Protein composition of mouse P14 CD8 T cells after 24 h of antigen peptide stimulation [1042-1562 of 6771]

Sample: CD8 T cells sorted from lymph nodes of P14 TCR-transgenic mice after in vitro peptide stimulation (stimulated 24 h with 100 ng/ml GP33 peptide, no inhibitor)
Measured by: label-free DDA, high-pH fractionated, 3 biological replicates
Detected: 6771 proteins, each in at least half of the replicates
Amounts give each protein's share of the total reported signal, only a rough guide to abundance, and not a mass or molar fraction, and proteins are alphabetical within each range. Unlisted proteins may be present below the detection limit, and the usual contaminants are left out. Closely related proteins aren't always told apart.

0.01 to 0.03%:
Acetyl-CoA acetyltransferase, cytosolic (Acat2); Acyl-coenzyme A thioesterase 9, mitochondrial (Acot9); Medium-chain acyl-CoA ligase ACSF2, mitochondrial (Acsf2); Gamma-adducin (Add3); ADP-ribosylhydrolase ARH1 (Adprh); ATPase family gene 2 protein homolog A (Afg2a); Arf-GAP domain and FG repeat-containing protein 1 (Agfg1); Protein argonaute-2 (Ago2); Alkyldihydroxyacetonephosphate synthase, peroxisomal (Agps).
Aldo-keto reductase family 1 member A1 (Akr1a1); Annexin A11 (Anxa11); Annexin A7 (Anxa7); AP-1 complex subunit beta-1 (Ap1b1); AP-1 complex subunit mu-1 (Ap1m1); AP-2 complex subunit alpha-1 (Ap2a1); AP-2 complex subunit alpha-2 (Ap2a2); Amyloid beta A4 precursor protein-binding family B member 1-interacting protein (Apbb1ip); Adenine phosphoribosyltransferase (Aprt).
Rho GTPase-activating protein 45 (Arhgap45); Rho guanine nucleotide exchange factor 2 (Arhgef2); Outer mitochondrial transmembrane helix translocase (Atad1); ATP synthase peripheral stalk subunit d, mitochondrial (Atp5pd); V-type proton ATPase catalytic subunit A (Atp6v1a); V-type proton ATPase subunit B, brain isoform (Atp6v1b2); Transcriptional regulator ATRX (Atrx); Beta-1,4 N-acetylgalactosaminyltransferase 1 (B4galnt1); Bromodomain adjacent to zinc finger domain protein 1A (Baz1a).
BRCA2 and CDKN1A-interacting protein (Bccip); Biliverdin reductase A (Blvra); Calcium-binding protein 39 (Cab39); Calmodulin-3 (Calm3/Calm2/Calm1); Histone-arginine methyltransferase CARM1 (Carm1); Caspase-8 (Casp8); Calpastatin (Cast); Chromobox protein homolog 1 (Cbx1); Pre-mRNA-processing factor 17 (Cdc40).
Cyclin-dependent kinase 11B (Cdk11b); Craniofacial development protein 1 (Cfdp1); MICOS complex subunit Mic19 (Chchd3); Chromodomain-helicase-DNA-binding protein 1 (Chd1); Clathrin interactor 1 (Clint1); UMP-CMP kinase (Cmpk1); COP9 signalosome complex subunit 3 (Cops3); Coatomer subunit zeta-1 (Copz1); Copine-1 (Cpne1).
Cleavage and polyadenylation specificity factor subunit 1 (Cpsf1); Cleavage and polyadenylation specificity factor subunit 2 (Cpsf2); Cleavage and polyadenylation specificity factor subunit 3 (Cpsf3); Cellular retinoic acid-binding protein 2 (Crabp2); Crk-like protein (Crkl); Casein kinase II subunit alpha' (Csnk2a2); Cleavage stimulation factor subunit 3 (Cstf3); Cathepsin D (Ctsd); Cullin-3 (Cul3).
Cullin-4B (Cul4b); DDB1- and CUL4-associated factor 13 (Dcaf13); Dynactin subunit 1 (Dctn1); Probable ATP-dependent RNA helicase DDX20 (Ddx20); ATP-dependent RNA helicase DDX54 (Ddx54); ATP-dependent DNA/RNA helicase DHX36 (Dhx36); Dimethyladenosine transferase (Dimt1); DnaJ homolog subfamily B member 1 (Dnajb1); DnaJ homolog subfamily B member 11 (Dnajb11).
DnaJ heat shock protein family (Hsp40) member C13 (Dnajc13); Dynamin-1-like protein (Dnm1l); DNA (cytosine-5)-methyltransferase 3A (Dnmt3a); Developmentally-regulated GTP-binding protein 2 (Drg2); Cytoplasmic dynein 1 light intermediate chain 1 (Dync1li1); Probable rRNA-processing protein EBP2 (Ebna1bp2); EF-hand domain-containing protein D2 (Efhd2); Translation initiation factor eIF2B subunit gamma (Eif2b3); Elongin-C (Eloc).
Elongator complex protein 1 (Elp1); Ribosomal RNA small subunit methyltransferase NEP1 (Emg1); Exosome complex component RRP40 (Exosc3); Exosome complex component RRP43 (Exosc8); Protein FAM98B (Fam98b); Fatty acyl-CoA reductase 1 (Far1); Protein flightless-1 homolog (Flii); Protein FRG1 (Frg1); RNA-binding protein FUS (Fus).
RNA-binding protein FXR1 (Fxr1); GTPase-activating protein and VPS9 domain-containing protein 1 (Gapvd1); Transcriptional repressor p66 alpha (Gatad2a); Glutamine amidotransferase-like class 1 domain-containing protein 3, mitochondrial (Gatd3); Guanylate-binding protein 5 (Gbp5); Guanylate-binding protein 6 (Gbp6); Guanylate-binding protein 7 (Gbp7); Gem-associated protein 5 (Gemin5); ATPase GET3 (Get3).
Gephyrin (Gphn); Glutathione peroxidase 1 (Gpx1); General transcription factor IIF subunit 1 (Gtf2f1); General transcription factor IIF subunit 2 (Gtf2f2); GTP-binding protein 1 (Gtpbp1); Interferon-induced very large GTPase 1 (Gvin1); Histone deacetylase 2 (Hdac2); HEAT repeat-containing protein 3 (Heatr3); E3 ubiquitin-protein ligase HECTD1 (Hectd1).
Heterogeneous nuclear ribonucleoprotein H2 (Hnrnph2); Peroxisomal multifunctional enzyme type 2 (Hsd17b4); Isocitrate dehydrogenase (Idh3b); Isocitrate dehydrogenase [NAD] subunit gamma 1, mitochondrial (Idh3g); Interferon-induced transmembrane protein 3 (Ifitm3); Interferon-inducible GTPase 1 (Iigp1); DNA-binding protein Ikaros (Ikzf1); Integrator complex subunit 7 (Ints7); Immunity-related GTPase family M protein 1 (Irgm1).
Influenza virus NS1A-binding protein homolog (Ivns1abp); Voltage-gated potassium channel subunit beta-2 (Kcnab2); Kinesin-like protein KIF11 (Kif11); Importin subunit alpha-7 (Kpna6); Kinectin (Ktn1); LIM and SH3 domain protein 1 (Lasp1); Lymphocyte cytosolic protein 2 (Lcp2); LIM domain-containing protein 2 (Limd2); Vesicular integral-membrane protein VIP36 (Lman2).
Lamin-B2 (Lmnb2); Leucine-rich repeat-containing protein 47 (Lrrc47); Leucine-rich repeat-containing protein 59 (Lrrc59); Leucine-rich repeat flightless-interacting protein 1 (Lrrfip1); Luc7-like protein 3 (Luc7l3); Cation-dependent mannose-6-phosphate receptor (M6pr); Mesencephalic astrocyte-derived neurotrophic factor (Manf); Muscleblind-like protein 1 (Mbnl1); Malignant T-cell-amplified sequence 1 (Mcts1).
Protein MEMO1 (Memo1); Methionine aminopeptidase 1 (Metap1); Mortality factor 4-like protein 1 (Morf4l1); Mitochondrial carrier homolog 2 (Mtch2); Protein LYRIC (Mtdh); Major vault protein (Mvp); N-alpha-acetyltransferase 10 (Naa10); Condensin complex subunit 1 (Ncapd2); Non-SMC condensin I complex, subunit G (Ncapg).
NADH dehydrogenase [ubiquinone] 1 alpha subcomplex subunit 10, mitochondrial (Ndufa10); NADH dehydrogenase [ubiquinone] iron-sulfur protein 3, mitochondrial (Ndufs3); Na(+)/H(+) exchange regulatory cofactor NHE-RF1 (Nherf1); Protein Niban 1 (Niban1); 60S ribosomal export protein NMD3 (Nmd3); Nucleolar complex protein 3 homolog (Noc3l); Nucleolar complex protein 4 homolog (Noc4l); Nucleolar protein 10 (Nol10); Nucleolar protein 6 (Nol6).
U3 small nucleolar RNA-associated protein NOL7 (Nol7); GTPase NRas (Nras); Nardilysin (Nrdc); Cytosolic purine 5'-nucleotidase (Nt5c2); Nucleobindin-1 (Nucb1); Nuclear pore complex protein Nup160 (Nup160); Nuclear pore complex protein Nup50 (Nup50); Nuclear pore complex protein Nup88 (Nup88); Nuclear transport factor 2 (Nutf2).
Nuclear valosin-containing protein-like (Nvl); Protein-L-isoaspartate(D-aspartate) O-methyltransferase (Pcmt1); Sister chromatid cohesion protein PDS5 homolog B (Pds5b); Pyridoxal kinase (Pdxk); Xaa-Pro dipeptidase (Pepd); PHD finger protein 6 (Phf6); Phosphatidylinositol transfer protein beta isoform (Pitpnb); Protein PML (Pml); Mitochondrial-processing peptidase subunit alpha (Pmpca).
DNA polymerase epsilon catalytic subunit A (Pole); DNA-directed RNA polymerase I subunit RPA2 (Polr1b); DNA-directed RNA polymerases I and III subunit RPAC1 (Polr1c); Processing of precursor 1, ribonuclease P/MRP family, (S. cerevisiae) (Pop1); NADPH--cytochrome P450 reductase (Por); Suppressor of SWI4 1 homolog (Ppan); Protein phosphatase methylesterase 1 (Ppme1); Serine/threonine-protein phosphatase PP1-beta catalytic subunit (Ppp1cb); Protein phosphatase 1 regulatory subunit 7 (Ppp1r7).
Serine/threonine-protein phosphatase 2A catalytic subunit beta isoform (Ppp2cb); Serine/threonine-protein phosphatase 4 regulatory subunit 3A (Ppp4r3a); Serine/threonine-protein phosphatase 6 regulatory subunit 1 (Ppp6r1); DNA primase small subunit (Prim1); cAMP-dependent protein kinase type I-alpha regulatory subunit (Prkar1a); U4/U6 small nuclear ribonucleoprotein Prp3 (Prpf3); U4/U6 small nuclear ribonucleoprotein Prp4 (Prpf4); Pre-mRNA-processing factor 40 homolog A (Prpf40a); Phosphoribosyl pyrophosphate synthase-associated protein 1 (Prpsap1).
Phosphoribosyl pyrophosphate synthase-associated protein 2 (Prpsap2); Protein PRRC2A (Prrc2a); Proteasome subunit beta type-6 (Psmb6); 26S proteasome non-ATPase regulatory subunit 5 (Psmd5); 26S proteasome non-ATPase regulatory subunit 8 (Psmd8); Protein-tyrosine kinase 2-beta (Ptk2b); Serine/threonine-protein phosphatase 2A activator (Ptpa); Tyrosine-protein phosphatase non-receptor type 1 (Ptpn1); Glycogen phosphorylase, brain form (Pygb).
Partner of Y14 and mago (Pym1); Ras-related protein Rab-10 (Rab10); Ras-related protein Rab-18 (Rab18); Ras-related protein Rab-1B (Rab1b); Ras-related protein Rab-2A (Rab2a); Ras-related protein Rab-5C (Rab5c); Ras-related protein Rab-6A (Rab6a); Ras-related protein Rab-8B (Rab8b); Double-strand-break repair protein rad21 homolog (Rad21).
DNA repair protein RAD50 (Rad50); mRNA export factor (Rae1); Ran-binding protein 3 (Ranbp3); RAS protein activator like-3 (Rasal3); Ras association domain-containing protein 2 (Rassf2); Probable RNA-binding protein 19 (Rbm19); Recombining binding protein suppressor of hairless (Rbpj); Proto-oncogene c-Rel (Rel); Replication factor C subunit 2 (Rfc2).
Replication factor C subunit 4 (Rfc4); Replication factor C subunit 5 (Rfc5); Ribosomal oxygenase 2 (Riox2); RNA polymerase II-associated protein 3 (Rpap3); Ribose-5-phosphate isomerase (Rpia); Regulation of nuclear pre-mRNA domain-containing protein 1B (Rprd1b); Ribosomal RNA processing protein 1 homolog A (Rrp1); Ribosomal RNA-processing protein 7 homolog A (Rrp7a); Reticulon-4 (Rtn4).
RNA transcription, translation and transport factor protein (RTRAF); Scaffold attachment factor B1 (Safb); Spliceosome associated factor 3, U4/U6 recycling protein (Sart3); SAM and SH3 domain-containing protein 3 (Sash3); Ribosome maturation protein SBDS (Sbds); Sec1 family domain-containing protein 1 (Scfd1); Succinate dehydrogenase [ubiquinone] iron-sulfur subunit, mitochondrial (Sdhb); Protein SEC13 homolog (Sec13); SEC23-interacting protein (Sec23ip).
SEC24 homolog C, COPII coat complex component (Sec24c); Sideroflexin-1 (Sfxn1); Sideroflexin-3 (Sfxn3); SH2 domain-containing protein 2A (Sh2d2a); SH3 domain-binding protein 1 (Sh3bp1); Paired amphipathic helix protein Sin3a (Sin3a); SAFB-like transcription modulator (Sltm); SWI/SNF-related matrix-associated actin-dependent regulator of chromatin subfamily D member 2 (Smarcd2); Survival of motor neuron-related-splicing factor 30 (Smndc1).
Sorting nexin-1 (Snx1); Superoxide dismutase [Mn], mitochondrial (Sod2); Signal recognition particle subunit SRP68 (Srp68); Signal recognition particle receptor subunit alpha (Srpra); Serine/arginine repetitive matrix protein 1 (Srrm1); Translocon-associated protein subunit delta (Ssr4); Cohesin subunit SA-2 (Stag2); Serine/threonine-protein kinase 10 (Stk10); Stathmin (Stmn1).
Stomatin-like protein 2, mitochondrial (Stoml2); Striatin (Strn); Succinate--CoA ligase [ADP/GDP-forming] subunit alpha, mitochondrial (Suclg1); SUN domain-containing protein 2 (Sun2); Polycomb protein Suz12 (Suz12); Antigen peptide transporter 2 (Tap2); THO complex subunit 1 (Thoc1); THO complex subunit 2 (Thoc2); tRNA (guanine(6)-N(2))-methyltransferase THUMP3 (Thumpd3).
Mitochondrial import inner membrane translocase subunit TIM44 (Timm44); TIP41-like protein (Tiprl); Targeting protein for Xklp2 (Tpx2); E3 ubiquitin/ISG15 ligase TRIM25 (Trim25); Elongation factor Ts, mitochondrial (Tsfm); U2 snRNP-associated SURP motif-containing protein (U2surp); Ubiquitin-associated protein 2 (Ubap2); Ubiquitin-conjugating enzyme E2 D3 (Ube2d3); SUMO-conjugating enzyme UBC9 (Ube2i).
Ubiquitin-conjugating enzyme E2 K (Ube2k); NEDD8-conjugating enzyme Ubc12 (Ube2m); E3 ubiquitin-protein ligase UBR5 (Ubr5); Uridine-cytidine kinase 2 (Uck2); General vesicular transport factor p115 (Uso1); Ubiquitin carboxyl-terminal hydrolase 9X (Usp9x); Something about silencing protein 10 (Utp3); Vacuolar protein sorting-associated protein 4B (Vps4b); Actin nucleation-promoting factor WAS (Was).
WD repeat and HMG-box DNA-binding protein 1 (Wdhd1); WD repeat-containing protein 74 (Wdr74); Pre-mRNA-splicing factor SYF1 (Xab2); Exportin-T (Xpot); X-ray repair cross-complementing protein 5 (Xrcc5); ATP-dependent zinc metalloprotease YME1L1 (Yme1l1); Zinc finger CCCH domain-containing protein 11A (Zc3h11a); BUB3-interacting and GLEBS motif-containing protein ZNF207 (Znf207); Cytoplasmic 60S subunit biogenesis factor ZNF622 (Znf622).
Zinc finger protein ZPR1 (Zpr1).

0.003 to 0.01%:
AP2-associated protein kinase 1 (Aak1); Alanyl-tRNA editing protein Aarsd1 (Aarsd1); Protein AATF (Aatf); ATP-dependent translocase ABCB1 (Abcb1b); Complex I assembly factor ACAD9, mitochondrial (Acad9); Short-chain specific acyl-CoA dehydrogenase, mitochondrial (Acads); Arf-GAP with coiled-coil, ANK repeat and PH domain-containing protein 1 (Acap1); Cytoplasmic aconitate hydratase (Aco1); Alpha-adducin (Add1); Acylglycerol kinase, mitochondrial (Agk); AH receptor-interacting protein (Aip).
A-kinase anchor protein 8 (Akap8); Rabankyrin-5 (Ankfy1); AP-2 complex subunit mu (Ap2m1); Acylamino-acid-releasing enzyme (Apeh); DNA dC->dU-editing enzyme APOBEC-3 (Apobec3); Rho guanine nucleotide exchange factor 6 (Arhgef6); AT-rich interactive domain-containing protein 1A (Arid1a); Actin-related protein 2/3 complex subunit 5 (Arpc5); Activating signal cointegrator 1 complex subunit 3 (Ascc3); Endoplasmic reticulum transmembrane helix translocase (Atp13a1); Sarcoplasmic/endoplasmic reticulum calcium ATPase 3 (Atp2a3).
Aurora kinase B (Aurkb); Branched-chain-amino-acid aminotransferase, cytosolic (Bcat1); Myc box-dependent-interacting protein 1 (Bin1); BolA-like protein 2 (Bola2); Bromodomain-containing protein 4 (Brd4); B-TFIID TATA-box binding protein associated factor 1 (Btaf1); Bystin (Bysl); Calcium/calmodulin-dependent protein kinase type II subunit delta (Camk2d); Catalase (Cat); Coiled-coil and C2 domain-containing protein 1B (Cc2d1b); PAT complex subunit CCDC47 (Ccdc47).
Coiled-coil domain-containing protein 50 (Ccdc50); CD44 antigen (Cd44); T-cell differentiation antigen CD6 (Cd6); Early activation antigen CD69 (Cd69); Parafibromin (Cdc73); CUGBP Elav-like family member 2 (Celf2); Charged multivesicular body protein 4b (Chmp4b); CLIP-associating protein 1 (Clasp1); N-acylneuraminate cytidylyltransferase (Cmas); Cap-specific mRNA (nucleoside-2'-O-)-methyltransferase 1 (Cmtr1); Calponin-3 (Cnn3).
COP9 signalosome complex subunit 5 (Cops5); COP9 signalosome complex subunit 6 (Cops6); Coronin-7 (Coro7); Copine-3 (Cpne3); Crooked neck-like protein 1 (Crnkl1); Cleavage stimulation factor subunit 1 (Cstf1); C-terminal-binding protein 1 (Ctbp1); Transcriptional repressor CTCF (Ctcf); RNA polymerase-associated protein CTR9 homolog (Ctr9); Cullin-1 (Cul1); Cullin-2 (Cul2).
Cullin-5 (Cul5); Cytochrome c1, heme protein, mitochondrial (Cyc1); DDB1- and CUL4-associated factor 1 (Dcaf1); Dynactin subunit 2 (Dctn2); ATP-dependent RNA helicase DHX29 (Dhx29); DEAH (Asp-Glu-Ala-His) box polypeptide 37 (Dhx37); Enoyl-CoA delta isomerase 1, mitochondrial (Eci1); Selenocysteine-specific elongation factor (Eefsec); Probable RNA-binding protein EIF1AD (Eif1ad); Translation initiation factor eIF2B subunit alpha (Eif2b1); Translation initiation factor eIF2B subunit delta (Eif2b4).
Eukaryotic initiation factor 4A-II (Eif4a2); Emerin (Emd); Beta-enolase (Eno3); Protein 4.1 (Epb41); Epidermal growth factor receptor substrate 15 (Eps15); Endoplasmic reticulum resident protein 29 (Erp29); ESF1 homolog (Esf1); Extended synaptotagmin-2 (Esyt2); Ena/VASP-like protein (Evl); Exosome complex component RRP46 (Exosc5); Exosome complex component RRP45 (Exosc9).
Histone-lysine N-methyltransferase EZH2 (Ezh2); Protein FAM50A (Fam50a); Protein FAM98A (Fam98a); Pre-mRNA 3'-end-processing factor FIP1 (Fip1l1); Peptidyl-prolyl cis-trans isomerase FKBP5 (Fkbp5); Peptidyl-prolyl cis-trans isomerase FKBP8 (Fkbp8); Forkhead box protein P1 (Foxp1); Alpha-ketoglutarate-dependent dioxygenase FTO (Fto); Far upstream element (FUSE) binding protein 3 (Fubp3); Transcriptional repressor p66-beta (Gatad2b); GDP-L-fucose synthase (Gfus).
GTPase, IMAP family member 7 (Gimap7); ARF GTPase-activating protein GIT2 (Git2); Golgi apparatus protein 1 (Glg1); Mannose-1-phosphate guanylyltransferase catalytic subunit beta (Gmppb); Glycerol-3-phosphate dehydrogenase 1-like protein (Gpd1l); COP9 signalosome complex subunit 1 (Gps1); Glutamate-rich WD repeat-containing protein 1 (Grwd1); Histone H3.3 (H3-3a/H3-5); Holocytochrome c-type synthase (Hccs); High mobility group protein HMG-I/HMG-Y (Hmga1); Hippocalcin-like protein 1 (Hpcal1/Hpca).
Histone PARylation factor 1 (Hpf1); 3-hydroxyacyl-CoA dehydrogenase type-2 (Hsd17b10); IgE-binding protein (Iap); Isoleucine--tRNA ligase, mitochondrial (Iars2); Cation-independent mannose-6-phosphate receptor (Igf2r); Phosphatidylinositol 3,4,5-trisphosphate 5-phosphatase 1 (Inpp5d); Importin-4 (Ipo4); Importin-9 (Ipo9); Kinesin-like protein KIF15 (Kif15); Chromosome-associated kinesin KIF4 (Kif4); Histone-lysine N-methyltransferase KMT5B (Kmt5b).
Protein KRI1 homolog (Kri1); KRR1 small subunit processome component homolog (Krr1); La-related protein 7 (Larp7); Protein ERGIC-53 (Lman1); Leucine-rich repeat and WD repeat-containing protein 1 (LRWD1); Large subunit GTPase 1 homolog (Lsg1); U6 snRNA-associated Sm-like protein LSm8 (Lsm8); Protein LTV1 homolog (Ltv1); Mucosa-associated lymphoid tissue lymphoma translocation protein 1 homolog (Malt1); Mediator of DNA damage checkpoint protein 1 (Mdc1); [F-actin]-monooxygenase MICAL1 (Mical1).
Macrophage migration inhibitory factor (Mif); Myeloid cell nuclear differentiation antigen-like protein (Mndal); MOB kinase activator 1A (Mob1a/Mob1b); MORC family CW-type zinc finger protein 3 (Morc3); Double-strand break repair protein MRE11 (Mre11); Metastasis-associated protein MTA1 (Mta1); N-alpha-acetyltransferase 25, NatB auxiliary subunit (Naa25); NEDD8-activating enzyme E1 regulatory subunit (Nae1); Protein NDRG1 (Ndrg1); NADH dehydrogenase [ubiquinone] 1 alpha subcomplex subunit 9, mitochondrial (Ndufa9); NADH dehydrogenase [ubiquinone] iron-sulfur protein 2, mitochondrial (Ndufs2).
Nuclear factor of activated T-cells, cytoplasmic 1 (Nfatc1); Neuroguidin (Ngdn); H/ACA ribonucleoprotein complex subunit 2 (Nhp2); RNA-binding protein NOB1 (Nob1); Nucleolar protein 11 (Nol11); Nucleolar protein 8 (Nol8); Ribosome biogenesis protein NOP53 (Nop53); Probable aminopeptidase NPEPL1 (Npepl1); Nuclear protein localization protein 4 homolog (Nploc4); NudC domain-containing protein 1 (Nudcd1); FMR1-interacting protein NUFIP2 (Nufip2).
Nucleoporin NUP188 (Nup188); Nucleoporin Nup37 (Nup37); Nuclear pore complex protein Nup54 (Nup54); Nuclear pore glycoprotein p62 (Nup62); Nuclear pore complex protein Nup85 (Nup85); Dynamin-like GTPase OPA1, mitochondrial (Opa1); Serine/threonine-protein kinase OSR1 (Oxsr1); RNA polymerase II-associated factor 1 homolog (Paf1); p21-activated protein kinase-interacting protein 1 (Pak1ip1); Poly(A) polymerase alpha (Papola); Protein mono-ADP-ribosyltransferase PARP14 (Parp14).
Protein mono-ADP-ribosyltransferase PARP9 (Parp9); Gamma-parvin (Parvg); Propionyl-CoA carboxylase alpha chain, mitochondrial (Pcca); Programmed cell death protein 10 (Pdcd10); Programmed cell death protein 6 (Pdcd6); Pyruvate dehydrogenase E1 component subunit alpha, somatic form, mitochondrial (Pdha1); 6-phosphogluconolactonase (Pgls); Peptidyl-prolyl cis-trans isomerase NIMA-interacting 1 (Pin1); 1-phosphatidylinositol 4,5-bisphosphate phosphodiesterase gamma-1 (Plcg1); Pleckstrin homology domain-containing family A member 2 (Plekha2); Phosphomannomutase 2 (Pmm2).
Mitochondrial-processing peptidase subunit beta (Pmpcb); RNA-binding protein PNO1 (Pno1); DNA polymerase alpha subunit B (Pola2); DNA polymerase delta subunit 3 (Pold3); DNA-directed RNA polymerase I subunit RPA34 (Polr1g); DNA-directed RNA polymerases I, II, and III subunit RPABC1 (Polr2e); Inorganic pyrophosphatase 2, mitochondrial (Ppa2); Peptidyl-prolyl cis-trans isomerase E (Ppie); Serine/threonine-protein phosphatase 2A 65 kDa regulatory subunit A beta isoform (Ppp2r1b); Serine/threonine-protein phosphatase 6 regulatory subunit 3 (Ppp6r3); DNA primase large subunit (Prim2).
Protein kinase C beta type (Prkcb); Serine/threonine-protein kinase PRP4 homolog (Prp4k); 26S proteasome non-ATPase regulatory subunit 9 (Psmd9); Tyrosine-protein phosphatase non-receptor type 11 (Ptpn11); Pseudouridylate synthase 1 homolog (Pus1); tRNA pseudouridine synthase Pus10 (Pus10); Periodic tryptophan protein 2 homolog (Pwp2); Ras-related protein Rab-8A (Rab8a); UV excision repair protein RAD23 homolog B (Rad23b); RNA-binding protein 10 (Rbm10); Replication factor C subunit 1 (Rfc1).
Replication factor C subunit 3 (Rfc3); E3 ubiquitin-protein ligase BRE1A (Rnf20); RNA-binding protein with serine-rich domain 1 (Rnps1); Rho-associated protein kinase 1 (Rock1); Reticulon-3 (Rtn3); RWD domain-containing protein 1 (Rwdd1); Small COPII coat GTPase SAR1A (Sar1a); Signal peptidase complex catalytic subunit SEC11A (Sec11a); Nucleoporin SEH1 (Seh1l); Semaphorin-7A (Sema7a); Selenide, water dikinase 1 (Sephs1).
SH3 domain-binding glutamic acid-rich-like protein 3 (Sh3bgrl3); Superkiller complex protein 3 (Skic3); Monocarboxylate transporter 1 (Slc16a1); Solute carrier family 2, facilitated glucose transporter member 1 (Slc2a1); Small nuclear ribonucleoprotein-associated protein B (Snrpb/Snrpn); Sequestosome-1 (Sqstm1); Signal recognition particle 14 kDa protein (Srp14); Serine/arginine-rich splicing factor 10 (Srsf10); Serine and arginine-rich splicing factor 11 (Srsf11); Stromal interaction molecule 1 (Stim1); Syntaxin-binding protein 2 (Stxbp2).
TBC1 domain family member 15 (Tbc1d15); F-box-like/WD repeat-containing protein TBL1X (Tbl1x); T-box transcription factor TBX21 (Tbx21); Terminal nucleotidyltransferase 4B (Tent4b); Nucleolysin TIAR (Tial1); Transmembrane emp24 domain-containing protein 9 (Tmed9); Tropomodulin-3 (Tmod3); Protein disulfide-isomerase TMX3 (Tmx3); Torsin-1A-interacting protein 1 (Tor1aip1); TP53-binding protein 1 (Tp53bp1); Tumor protein D54 (Tpd52l2).
tRNA (uracil-5-)-methyltransferase homolog A (Trmt2a); CCA tRNA nucleotidyltransferase 1, mitochondrial (Trnt1); Translin-associated protein X (Tsnax); Tetratricopeptide repeat protein 27 (Ttc27); Tubulin alpha-1A chain (Tuba1a/Tuba3a); Tubulin beta-2B chain (Tubb2b); Speckle targeted PIP5K1A-regulated poly(A) polymerase (Tut1); Alpha-taxilin (Txlna); Thioredoxin domain-containing protein 17 (Txndc17); NEDD8-activating enzyme E1 catalytic subunit (Uba3); (E3-independent) E2 ubiquitin-conjugating enzyme UBE2O (Ube2o).
Ubiquitin-protein ligase E3A (Ube3a); Ubiquitin carboxyl-terminal hydrolase 24 (Usp24); Ubiquitin carboxyl-terminal hydrolase 4 (Usp4); U3 small nucleolar RNA-associated protein 4 homolog (Utp4); Vacuolar protein sorting-associated protein 29 (Vps29); WW domain-binding protein 11 (Wbp11); WD repeat-containing protein 18 (Wdr18); Exportin-5 (Xpo5); Zinc finger CCCH domain-containing protein 15 (Zc3h15); Zinc finger protein 638 (Znf638).